## Canis lupus Pyruvate carboxylase (PC)

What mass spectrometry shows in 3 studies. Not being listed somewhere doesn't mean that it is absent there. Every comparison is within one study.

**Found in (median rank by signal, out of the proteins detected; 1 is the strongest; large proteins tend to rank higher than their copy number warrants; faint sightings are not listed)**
mammary tumor | #190 of 2000 (1 study)
endothelial colony-forming cells | #2400 of 7200 (1 study)

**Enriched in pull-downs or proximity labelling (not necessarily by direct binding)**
claudin 10b pull-down vs GFP alone — anti-GFP pull-downs from MDCK-C7 cells expressing tagged human claudins or GFP — 2.5x (n=4)